## SAUSA300_1031 Heme ABC transporter permease, Staphylococcus aureus

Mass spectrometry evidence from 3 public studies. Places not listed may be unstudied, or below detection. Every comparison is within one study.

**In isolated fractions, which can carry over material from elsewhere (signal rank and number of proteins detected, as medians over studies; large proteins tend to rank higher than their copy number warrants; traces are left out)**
  cultured cells, culture medium; rank 160 of 1400 (1 study)

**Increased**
  500 µM 2,2-dipyridyl (6 h) vs untreated [Staphylococcus aureus USA300 LAC wild-type cells grown in TSB]: quantified only in DIP treated (n=3)

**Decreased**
  16 h vs 3 h of growth [secreted proteins from Staphylococcus aureus USA300 LAC cultures grown in TSB]: 12-fold (n=4)
  growth in milk vs growth on BHI [Staphylococcus aureus JE2 (MRSA) cultures grown on agar]: quantified only in BHI (n=5)